== Bos taurus BTHRG Histidine-rich glycoprotein ==

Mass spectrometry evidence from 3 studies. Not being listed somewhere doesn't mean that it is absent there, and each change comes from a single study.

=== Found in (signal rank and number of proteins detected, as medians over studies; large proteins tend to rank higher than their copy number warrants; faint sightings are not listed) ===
  rumen epithelium: rank 1100 of 3000 (1 study)
  kidney: rank 1600 of 5200 (1 study)
  arcuate nucleus: rank 1600 of 4300 (1 study)